## CYB5R3, NADH-cytochrome b5 reductase 3 in Macaca fascicularis

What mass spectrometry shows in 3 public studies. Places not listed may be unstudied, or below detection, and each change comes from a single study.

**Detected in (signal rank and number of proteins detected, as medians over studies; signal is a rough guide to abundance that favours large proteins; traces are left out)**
• spinal cord [#400 of 5200 (1 study)]
• liver [#510 of 4300 (1 study)]
• cerebral cortex [#630 of 5300 (1 study)]

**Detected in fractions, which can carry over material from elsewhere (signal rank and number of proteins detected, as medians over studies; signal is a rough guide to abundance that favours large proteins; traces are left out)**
• cerebral cortex, synaptosomes [#1300 of 7900 (1 study)]